== Pseudomonas putida PP_3093 Type VI secretion system baseplate subunit TssK ==

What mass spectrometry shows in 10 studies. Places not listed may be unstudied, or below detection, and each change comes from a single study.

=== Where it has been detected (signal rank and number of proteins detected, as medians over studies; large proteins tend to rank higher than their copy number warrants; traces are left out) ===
- cultured cells | no. 1000 of 1900 (10 studies, middle half 690 to 1400)

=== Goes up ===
- fleQ deletion vs parent strain [engineered Pseudomonas putida KT2440 strain 2162 cells]: 4.4-fold (n=4)
- p-coumarate added to D-alanine and L-malate vs D-alanine and L-malate alone [engineered Pseudomonas putida KT2440 strain grown in M9 minimal medium]: 2.7-fold (n=3)
- glucose with acetate vs glucose alone [Pseudomonas putida KT2440 wild-type strain cultures]: 2.2-fold (n=3)
- evolved strain LSM1 vs parental strain JE3692, both in high sugar mixture medium [cells of engineered Pseudomonas putida KT2440 strains]: 3.7-fold (n=4)
- 24 h vs 8 h in deepwell plates [Pseudomonas putida KT2440 engineered strain 2595]: 2.1-fold (n=3)
- 48 h vs 8 h in deepwell plates [Pseudomonas putida KT2440 engineered strain 2595]: 2-fold (n=3)
- 24 h vs 8 h in tubes [Pseudomonas putida KT2440 engineered strain 2595]: 2.1-fold (n=3)
- 48 h vs 8 h in tubes [Pseudomonas putida KT2440 engineered strain 2595]: 2.3-fold (n=3)
- 30 mM NaF vs no NaF in PP_3125 deletion [Pseudomonas putida KT2440 cells in early exponential growth]: 1.9-fold (n=3)
- 0.2 mM NaF vs no NaF in crcB deletion [Pseudomonas putida KT2440 cells in early exponential growth]: 2.4-fold (n=3)

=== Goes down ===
- gacA deletion vs parent strain [engineered Pseudomonas putida KT2440 strain 2162 cells]: 15-fold (n=4)
- L-malate added to D-alanine vs D-alanine alone [engineered Pseudomonas putida KT2440 strain grown in M9 minimal medium]: 2.2-fold (n=3)
- acetate-evolved clone vs parental strain, both grown in 100 mM acetate [genome-reduced Pseudomonas putida KT2440 SEM1.4 cells grown on acetate minimal medium]: 62-fold (n=4)
- gacA E197K and fabB L77P double mutant vs parental strain, both grown in 100 mM acetate [genome-reduced Pseudomonas putida KT2440 SEM1.4 cells grown on acetate minimal medium]: 52-fold (n=4)